## PC 20:4_24:4

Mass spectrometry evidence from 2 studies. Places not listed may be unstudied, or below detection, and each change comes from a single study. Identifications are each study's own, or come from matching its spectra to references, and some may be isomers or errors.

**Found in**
- testis (Mus musculus); 1 study

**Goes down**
- lauric acid-rich diet vs normal chow, both with vehicle [plasma of female mice with experimental autoimmune encephalomyelitis]: 3.9× (n=9)
- Fads2 knockout vs wild type [testis of 8-10 week old male C57BL/6J mice]: 11× (n=3)